Staphylococcus aureus SAUSA300_0180, Integral membrane protein LmrP

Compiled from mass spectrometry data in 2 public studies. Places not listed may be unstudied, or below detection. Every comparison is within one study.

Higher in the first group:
- 6 µM L15 (5 h) vs DMSO — Staphylococcus aureus USA300 Lac (JE2) cells — 7.1× (n=4)
- 6 h vs 3 h of growth — cells of Staphylococcus aureus USA300 LAC grown in TSB — 4.6× (n=4)
- 16 h vs 3 h of growth — cells of Staphylococcus aureus USA300 LAC grown in TSB — 4.4× (n=4)